== NAE 14:0 ==

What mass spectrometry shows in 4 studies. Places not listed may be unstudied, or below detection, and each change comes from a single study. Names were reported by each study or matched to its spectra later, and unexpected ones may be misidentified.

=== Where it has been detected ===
  blood plasma (Homo sapiens): 2 studies
  ear skin (Mus musculus): 1 study
  kidney (Mus musculus): 1 study
  lung (Mus musculus): 1 study

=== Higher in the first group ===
  ear skin of 8-10 week old male C57BL/6J mice | Fads2 knockout vs wild type | 1.6× (n=3)